== BNIP5 (Protein BNIP5), Homo sapiens ==

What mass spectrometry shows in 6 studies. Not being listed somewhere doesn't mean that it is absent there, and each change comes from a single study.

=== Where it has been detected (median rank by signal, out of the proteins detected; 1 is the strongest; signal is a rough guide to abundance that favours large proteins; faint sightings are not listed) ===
skeletal muscle — #1700 of 5100 (1 study)
pancreatic islets — #3000 of 4700 (1 study)
prostate cancer cells — #4600 of 9600 (1 study)
liver metastasis — #4300 of 7000 (1 study)

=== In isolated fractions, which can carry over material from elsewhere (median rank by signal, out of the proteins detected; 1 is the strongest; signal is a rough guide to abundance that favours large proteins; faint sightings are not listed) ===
monocyte-derived macrophages, culture medium — #110 of 930 (1 study)

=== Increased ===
LPS and flagellin (3 h) vs untreated, in preterm infant-derived intestinal epithelial organoid monolayers: 2.9-fold (n=30)